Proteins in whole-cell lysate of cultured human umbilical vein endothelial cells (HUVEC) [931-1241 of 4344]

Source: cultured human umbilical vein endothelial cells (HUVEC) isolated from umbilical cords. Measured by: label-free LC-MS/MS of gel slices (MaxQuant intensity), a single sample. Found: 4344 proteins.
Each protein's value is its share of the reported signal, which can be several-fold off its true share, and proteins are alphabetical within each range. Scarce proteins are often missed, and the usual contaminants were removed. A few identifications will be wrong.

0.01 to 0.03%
Gene,Accession,Description
ACBD3,Q9H3P7,Golgi resident protein GCP60
ACSL4,O60488,Long-chain-fatty-acid--CoA ligase 4
AFM,P43652,Afamin
AK1,P00568,Adenylate kinase isoenzyme 1
ALYREF,Q86V81,THO complex subunit 4
AP3B1,O00203,AP-3 complex subunit beta-1
ARMCX3,Q9UH62,Armadillo repeat-containing X-linked protein 3
ARPC1A,Q92747,Actin-related protein 2/3 complex subunit 1A
ASPH,Q12797,Aspartyl/asparaginyl beta-hydroxylase
BLMH,Q13867,Bleomycin hydrolase
BLVRB,P30043,Flavin reductase (NADPH)
BUB3,O43684,Mitotic checkpoint protein BUB3
C1QBP,Q07021,"Complement component 1 Q subcomponent-binding protein, mitochondrial"
CAT,P04040,Catalase
CCAR2,Q8N163,Cell cycle and apoptosis regulator protein 2
CD5L,O43866,CD5 antigen-like
CDC37,Q16543,Hsp90 co-chaperone Cdc37
CDC5L,Q99459,Cell division cycle 5-like protein
CDK1,P06493,Cyclin-dependent kinase 1
CLINT1,Q14677,Clathrin interactor 1
CLTA,P09496,Clathrin light chain A
CNP,P09543,"2',3'-cyclic-nucleotide 3'-phosphodiesterase"
COLGALT1,Q8NBJ5,Procollagen galactosyltransferase 1
COX5A,P20674,"Cytochrome c oxidase subunit 5A, mitochondrial"
CPPED1,Q9BRF8,Serine/threonine-protein phosphatase CPPED1
CSNK2A1/CSNK2A3,P68400,Casein kinase II subunit alpha
CUL2,Q13617,Cullin-2
DAB2,P98082,Disabled homolog 2
DAD1,P61803,Dolichyl-diphosphooligosaccharide--protein glycosyltransferase subunit DAD1
DECR1,Q16698,"2,4-dienoyl-CoA reductase [(3E)-enoyl-CoA-producing], mitochondrial"
DEK,P35659,Protein DEK
DKC1,O60832,H/ACA ribonucleoprotein complex subunit DKC1
DLAT,P10515,"Dihydrolipoyllysine-residue acetyltransferase component of pyruvate dehydrogenase complex, mitochondrial"
DNAJA1,P31689,DnaJ homolog subfamily A member 1
DNAJC3,Q13217,DnaJ homolog subfamily C member 3
DNAJC8,O75937,DnaJ homolog subfamily C member 8
DUT,P33316,"Deoxyuridine 5'-triphosphate nucleotidohydrolase, mitochondrial"
DYNC1I2,Q13409,Cytoplasmic dynein 1 intermediate chain 2
DYNC1LI2,O43237,Cytoplasmic dynein 1 light intermediate chain 2
ECPAS,Q5VYK3,Proteasome adapter and scaffold protein ECM29
EIF3K,Q9UBQ5,Eukaryotic translation initiation factor 3 subunit K
EMD,P50402,Emerin
ENAH,Q8N8S7,Protein enabled homolog
ERLIN2,O94905,Erlin-2
FAM98A,Q8NCA5,Protein FAM98A
FERMT2,Q96AC1,Fermitin family homolog 2
FUBP3,Q96I24,Far upstream element-binding protein 3
GBF1,Q92538,Golgi-specific brefeldin A-resistance guanine nucleotide exchange factor 1
GDI1,P31150,Rab GDP dissociation inhibitor alpha
GMPPB,Q9Y5P6,Mannose-1-phosphate guanylyltransferase catalytic subunit beta
GNL3,Q9BVP2,Guanine nucleotide-binding protein-like 3
GOLGA3,Q08378,Golgin subfamily A member 3
GOLGB1,Q14789,Golgin subfamily B member 1
GPRC5A,Q8NFJ5,Retinoic acid-induced protein 3
GPS1,Q13098,COP9 signalosome complex subunit 1
GPX1,P07203,Glutathione peroxidase 1
HDAC1,Q13547,Histone deacetylase 1
HHIP,Q96QV1,Hedgehog-interacting protein
HM13,Q8TCT9,Signal peptide peptidase
HMOX2,P30519,Heme oxygenase 2
HNRNPUL1,Q9BUJ2,Heterogeneous nuclear ribonucleoprotein U-like protein 1
HNRNPUL2,Q1KMD3,Heterogeneous nuclear ribonucleoprotein U-like protein 2
HPR,P00739,Haptoglobin-related protein
IDE,P14735,Insulin-degrading enzyme
IGF2BP1,Q9NZI8,Insulin-like growth factor 2 mRNA-binding protein 1
IGF2BP2,Q9Y6M1,Insulin-like growth factor 2 mRNA-binding protein 2
ISG15,P05161,Ubiquitin-like protein ISG15
ITGB3,P05106,Integrin beta-3
KPNA3,O00505,Importin subunit alpha-4
LETM1,O95202,Mitochondrial proton/calcium exchanger protein
LONP1,P36776,"Lon protease homolog, mitochondrial"
LRRC47,Q8N1G4,Leucine-rich repeat-containing protein 47
LRRFIP1,Q32MZ4,Leucine-rich repeat flightless-interacting protein 1
LUC7L2/FMC1,Q9Y383,Putative RNA-binding protein Luc7-like 2
LYPLA1,O75608,Acyl-protein thioesterase 1
MAP2K2,P36507,Dual specificity mitogen-activated protein kinase kinase 2
MAT2B,Q9NZL9,Methionine adenosyltransferase 2 subunit beta
MCM6,Q14566,DNA replication licensing factor MCM6
MTDH,Q86UE4,Protein LYRIC
MYBBP1A,Q9BQG0,Myb-binding protein 1A
MYO6,Q9UM54,Unconventional myosin-VI
NAA50,Q9GZZ1,N-alpha-acetyltransferase 50
NCBP1,Q09161,Nuclear cap-binding protein subunit 1
NCLN,Q969V3,BOS complex subunit NCLN
NDUFV1,P49821,"NADH dehydrogenase [ubiquinone] flavoprotein 1, mitochondrial"
NEXN,Q0ZGT2,Nexilin
NPC2,P61916,NPC intracellular cholesterol transporter 2
NPLOC4,Q8TAT6,Nuclear protein localization protein 4 homolog
NRDC,O43847,Nardilysin
NUCB1,Q02818,Nucleobindin-1
OCIAD2,Q56VL3,OCIA domain-containing protein 2
OGDH,Q02218,2-oxoglutarate dehydrogenase complex component E1
PACSIN2,Q9UNF0,Protein kinase C and casein kinase substrate in neurons protein 2
PARVA,Q9NVD7,Alpha-parvin
PDCD11,Q14690,Protein RRP5 homolog
PDIA5,Q14554,Protein disulfide-isomerase A5
PES1,O00541,Pescadillo homolog
PFAS,O15067,Phosphoribosylformylglycinamidine synthase
PFDN2,Q9UHV9,Prefoldin subunit 2
PFDN5,Q99471,Prefoldin subunit 5
PGLS,O95336,6-phosphogluconolactonase
PGM2L1,Q6PCE3,"Glucose 1,6-bisphosphate synthase"
PICALM,Q13492,Phosphatidylinositol-binding clathrin assembly protein
PITPNB,P48739,Phosphatidylinositol transfer protein beta isoform
PLAA,Q9Y263,Phospholipase A-2-activating protein
PLOD3,O60568,Multifunctional procollagen lysine hydroxylase and glycosyltransferase LH3
PMPCA,Q10713,Mitochondrial-processing peptidase subunit alpha
PMPCB,O75439,Mitochondrial-processing peptidase subunit beta
PNPT1,Q8TCS8,"Polyribonucleotide nucleotidyltransferase 1, mitochondrial"
PPP1CB,P62140,Serine/threonine-protein phosphatase PP1-beta catalytic subunit
PREP,P48147,Prolyl endopeptidase
PRKAR1A,P10644,cAMP-dependent protein kinase type I-alpha regulatory subunit
PROS1,P07225,Vitamin K-dependent protein S
PSMD10,O75832,26S proteasome non-ATPase regulatory subunit 10
PSME3,P61289,Proteasome activator complex subunit 3
PYCR1,P32322,"Pyrroline-5-carboxylate reductase 1, mitochondrial"
RAD23B,P54727,UV excision repair protein RAD23 homolog B
RBBP7,Q16576,Histone-binding protein RBBP7
RBM3,P98179,RNA-binding protein 3
RPL29,P47914,Large ribosomal subunit protein eL29
RPL38,P63173,Large ribosomal subunit protein eL38
RPS29,P62273,Small ribosomal subunit protein uS14
RRM1,P23921,Ribonucleoside-diphosphate reductase large subunit
RTRAF,Q9Y224,"RNA transcription, translation and transport factor protein"
SCFD1,Q8WVM8,Sec1 family domain-containing protein 1
SEC61A1/SEC61A2,P61619,Protein transport protein Sec61 subunit alpha isoform 1
SEC61B,P60468,Protein transport protein Sec61 subunit beta
SEPTIN9,Q9UHD8,Septin-9
SF3A3,Q12874,Splicing factor 3A subunit 3
SFXN3,Q9BWM7,Sideroflexin-3
SH3GL1,Q99961,Endophilin-A2
SLC16A3,O15427,Monocarboxylate transporter 4
SLC38A2,Q96QD8,Sodium-coupled neutral amino acid symporter 2
SMARCA5,O60264,SWI/SNF-related matrix-associated actin-dependent regulator of chromatin subfamily A member 5
SNRPA,P09012,U1 small nuclear ribonucleoprotein A
SNX6,Q9UNH7,Sorting nexin-6
SRP54,P61011,Signal recognition particle subunit SRP54
SRP68,Q9UHB9,Signal recognition particle subunit SRP68
SRPK1,Q96SB4,SRSF protein kinase 1
SRPRA,P08240,Signal recognition particle receptor subunit alpha
SRRM2,Q9UQ35,Serine/arginine repetitive matrix protein 2
SRRT,Q9BXP5,Serrate RNA effector molecule homolog
SSR4,P51571,Translocon-associated protein subunit delta
STAU1,O95793,Double-stranded RNA-binding protein Staufen homolog 1
STT3A,P46977,Dolichyl-diphosphooligosaccharide--protein glycosyltransferase subunit STT3A
STT3B,Q8TCJ2,Dolichyl-diphosphooligosaccharide--protein glycosyltransferase subunit STT3B
SUCLG1,P53597,"Succinate--CoA ligase [ADP/GDP-forming] subunit alpha, mitochondrial"
SUN2,Q9UH99,SUN domain-containing protein 2
SUPT16H,Q9Y5B9,FACT complex subunit SPT16
SURF4,O15260,Surfeit locus protein 4
TARDBP,Q13148,TAR DNA-binding protein 43
TBCA,O75347,Tubulin-specific chaperone A
TBL2,Q9Y4P3,Transducin beta-like protein 2
TIAL1,Q01085,Nucleolysin TIAR
TM9SF2,Q99805,Transmembrane 9 superfamily member 2
TMED7/TICAM2,Q9Y3B3,Transmembrane emp24 domain-containing protein 7
TMEM109,Q9BVC6,Voltage-gated monoatomic cation channel TMEM109
TMEM214,Q6NUQ4,Transmembrane protein 214
TNKS1BP1,Q9C0C2,182 kDa tankyrase-1-binding protein
TPP2,P29144,Tripeptidyl-peptidase 2
TRIP6,Q15654,Thyroid receptor-interacting protein 6
TXN,P10599,Thioredoxin
UBA2,Q9UBT2,SUMO-activating enzyme subunit 2
UBE2I,P63279,SUMO-conjugating enzyme UBC9
UBE2K,P61086,Ubiquitin-conjugating enzyme E2 K
UFD1,Q92890,Ubiquitin recognition factor in ER-associated degradation protein 1
UFL1,O94874,E3 UFM1-protein ligase 1
UROD,P06132,Uroporphyrinogen decarboxylase
UTRN,P46939,Utrophin
VPS29,Q9UBQ0,Vacuolar protein sorting-associated protein 29

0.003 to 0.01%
Gene name,Protein id,Name
ACP1,P24666,Low molecular weight phosphotyrosine protein phosphatase
ACTBL2,Q562R1,Beta-actin-like protein 2
ADAR,P55265,Double-stranded RNA-specific adenosine deaminase
AHSA1,O95433,Activator of 90 kDa heat shock protein ATPase homolog 1
ANP32A,P39687,Acidic leucine-rich nuclear phosphoprotein 32 family member A
AP2A2,O94973,AP-2 complex subunit alpha-2
AP3D1,O14617,AP-3 complex subunit delta-1
APOL1,O14791,Apolipoprotein L1
ARHGAP18,Q8N392,Rho GTPase-activating protein 18
ARL6IP5,O75915,PRA1 family protein 3
ATP5ME,P56385,"ATP synthase F(0) complex subunit e, mitochondrial"
ATP5MG,O75964,"ATP synthase F(0) complex subunit g, mitochondrial"
ATP5PD,O75947,"ATP synthase peripheral stalk subunit d, mitochondrial"
BLVRA,P53004,Biliverdin reductase A
BPNT1,O95861,"3'(2'),5'-bisphosphate nucleotidase 1"
C1QA,P02745,Complement C1q subcomponent subunit A
C1QB,P02746,Complement C1q subcomponent subunit B
C1R,P00736,Complement C1r subcomponent
CAPG,P40121,Macrophage-capping protein
CAST,P20810,Calpastatin
CBX3,Q13185,Chromobox protein homolog 3
CD2AP,Q9Y5K6,CD2-associated protein
CHMP5,Q9NZZ3,Charged multivesicular body protein 5
CHORDC1,Q9UHD1,Cysteine and histidine-rich domain-containing protein 1
CIAPIN1,Q6FI81,Anamorsin
COPS5,Q92905,COP9 signalosome complex subunit 5
COPS6,Q7L5N1,COP9 signalosome complex subunit 6
COPZ1,P61923,Coatomer subunit zeta-1
COX5B,P10606,"Cytochrome c oxidase subunit 5B, mitochondrial"
CROCC,Q5TZA2,Rootletin
CSNK2A2,P19784,Casein kinase II subunit alpha'
CSRP2,Q16527,Cysteine and glycine-rich protein 2
CSTB,P04080,Cystatin-B
CUL1,Q13616,Cullin-1
CUL4B,Q13620,Cullin-4B
CYFIP1,Q7L576,Cytoplasmic FMR1-interacting protein 1
DDX19A/DDX19B,Q9NUU7,ATP-dependent RNA helicase DDX19A
DDX39A,O00148,ATP-dependent RNA helicase DDX39A
DIAPH1,O60610,Protein diaphanous homolog 1
DOCK6,Q96HP0,Dedicator of cytokinesis protein 6
DRG1,Q9Y295,Developmentally-regulated GTP-binding protein 1
EEF1A2,Q05639,Elongation factor 1-alpha 2
EMC1,Q8N766,ER membrane protein complex subunit 1
EMILIN1,Q9Y6C2,EMILIN-1
EZR,P15311,Ezrin
FAM50A,Q14320,Protein FAM50A
FARSA,Q9Y285,Phenylalanine--tRNA ligase alpha subunit
FDXR,P22570,"NADPH:adrenodoxin oxidoreductase, mitochondrial"
FILIP1L,Q4L180,Filamin A-interacting protein 1-like
FKBP11,Q9NYL4,Peptidyl-prolyl cis-trans isomerase FKBP11
FSTL1,Q12841,Follistatin-related protein 1
GGH,Q92820,Gamma-glutamyl hydrolase
GPX8,Q8TED1,Probable glutathione peroxidase 8
GRB2,P62993,Growth factor receptor-bound protein 2
GSS,P48637,Glutathione synthetase
GTPBP4,Q9BZE4,GTP-binding protein 4
HMGB3,O15347,High mobility group protein B3
HNRNPH3,P31942,Heterogeneous nuclear ribonucleoprotein H3
HSD17B12,Q53GQ0,Very-long-chain 3-oxoacyl-CoA reductase
IVD,P26440,"Isovaleryl-CoA dehydrogenase, mitochondrial"
KLKB1,P03952,Plasma kallikrein
KPNA6/KPNA5,O60684,Importin subunit alpha-7
LARP1,Q6PKG0,La-related protein 1
MAP1LC3B/MAP1LC3B2,Q9GZQ8,Microtubule-associated protein 1 light chain 3 beta
MAPK3,P27361,Mitogen-activated protein kinase 3
MCM5,P33992,DNA replication licensing factor MCM5
ME2,P23368,"NAD-dependent malic enzyme, mitochondrial"
METAP1,P53582,Methionine aminopeptidase 1
MT-CO2,P00403,Cytochrome c oxidase subunit 2
MTA2,O94776,Metastasis-associated protein MTA2
MX1,P20591,Interferon-induced GTP-binding protein Mx1
NAT10,Q9H0A0,RNA cytidine acetyltransferase
NDUFS2,O75306,"NADH dehydrogenase [ubiquinone] iron-sulfur protein 2, mitochondrial"
NOP2,P46087,28S rRNA (cytosine(4447)-C(5))-methyltransferase
NT5E,P21589,5'-nucleotidase
NUDCD1,Q96RS6,NudC domain-containing protein 1
NUP205,Q92621,Nuclear pore complex protein Nup205
OSBP,P22059,Oxysterol-binding protein 1
PAWR,Q96IZ0,PRKC apoptosis WT1 regulator protein
PCNP,Q8WW12,PEST proteolytic signal-containing nuclear protein
PEA15,Q15121,Astrocytic phosphoprotein PEA-15
PEPD,P12955,Xaa-Pro dipeptidase
PITPNA,Q00169,Phosphatidylinositol transfer protein alpha isoform
PLP2,Q04941,Proteolipid protein 2
PON2,Q15165,Serum paraoxonase/arylesterase 2
POP1,Q99575,Ribonucleases P/MRP protein subunit POP1
PPP1R7,Q15435,Protein phosphatase 1 regulatory subunit 7
PSMD9,O00233,26S proteasome non-ATPase regulatory subunit 9
PSPC1,Q8WXF1,Paraspeckle component 1
PTGIS,Q16647,Prostacyclin synthase
PXDN,Q92626,Peroxidasin homolog
PYGL,P06737,"Glycogen phosphorylase, liver form"
QDPR,P09417,Dihydropteridine reductase
QKI,Q96PU8,KH domain-containing RNA-binding protein QKI
RAB3GAP2,Q9H2M9,Rab3 GTPase-activating protein non-catalytic subunit
RAD50,Q92878,DNA repair protein RAD50
RBM25,P49756,RNA-binding protein 25
RBM39,Q14498,RNA-binding protein 39
RCC2,Q9P258,Protein RCC2
REEP5,Q00765,Receptor expression-enhancing protein 5
RIC8A,Q9NPQ8,Chaperone Ric-8A
RO60,P10155,RNA-binding protein RO60
ROCK2,O75116,Rho-associated protein kinase 2
RPA1,P27694,Replication protein A 70 kDa DNA-binding subunit
RTN3,O95197,Reticulon-3
SAFB2,Q14151,Scaffold attachment factor B2
SAMHD1,Q9Y3Z3,Deoxynucleoside triphosphate triphosphohydrolase SAMHD1
SAMM50,Q9Y512,Sorting and assembly machinery component 50 homolog
SCARB2,Q14108,Lysosome membrane protein 2
SDCBP,O00560,Syntenin-1
SEC63,Q9UGP8,Translocation protein SEC63 homolog
SGTA,O43765,Small glutamine-rich tetratricopeptide repeat-containing protein alpha
SH3GLB1,Q9Y371,Endophilin-B1
SNRPD1,P62314,Small nuclear ribonucleoprotein Sm D1
SNRPD3,P62318,Small nuclear ribonucleoprotein Sm D3
SNU13,P55769,NHP2-like protein 1
SNX12,Q9UMY4,Sorting nexin-12
SNX2,O60749,Sorting nexin-2
SPAG9,O60271,C-Jun-amino-terminal kinase-interacting protein 4
SRP14,P37108,Signal recognition particle 14 kDa protein
STX12,Q86Y82,Syntaxin-12
SUCLG2,Q96I99,"Succinate--CoA ligase [GDP-forming] subunit beta, mitochondrial"
THOP1,P52888,Thimet oligopeptidase
TIMM44,O43615,Mitochondrial import inner membrane translocase subunit TIM44
TMEM33,P57088,Transmembrane protein 33
TMX1,Q9H3N1,Thioredoxin-related transmembrane protein 1
TNPO3,Q9Y5L0,Transportin-3
TOMM70,O94826,Mitochondrial import receptor subunit TOM70
TOR1AIP1,Q5JTV8,Torsin-1A-interacting protein 1
TP53BP1,Q12888,TP53-binding protein 1
TRMT10C,Q7L0Y3,tRNA methyltransferase 10 homolog C
TTLL12,Q14166,Tubulin--tyrosine ligase-like protein 12
TXLNA,P40222,Alpha-taxilin
UBE2M,P61081,NEDD8-conjugating enzyme Ubc12
UCHL3,P15374,Ubiquitin carboxyl-terminal hydrolase isozyme L3
UNC45A,Q9H3U1,Protein unc-45 homolog A
VPS26A,O75436,Vacuolar protein sorting-associated protein 26A
VPS4B,O75351,Vacuolar protein sorting-associated protein 4B
VTA1,Q9NP79,Vacuolar protein sorting-associated protein VTA1 homolog
YKT6,O15498,Synaptobrevin homolog YKT6
ZC3HAV1,Q7Z2W4,Zinc finger CCCH-type antiviral protein 1